# Numa1 (Nuclear mitotic apparatus protein 1 isoform X1), Mesocricetus auratus

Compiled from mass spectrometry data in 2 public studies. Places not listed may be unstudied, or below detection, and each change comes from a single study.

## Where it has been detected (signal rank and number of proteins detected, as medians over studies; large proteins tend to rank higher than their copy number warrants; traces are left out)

BHK-21 cells  no. 59 of 7000 (1 study)
inferior colliculus  no. 1800 of 5000 (1 study)

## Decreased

4 °C cold exposure vs 37 °C, in hamster BHK-21 fibroblast cells: 1.4-fold (n=4)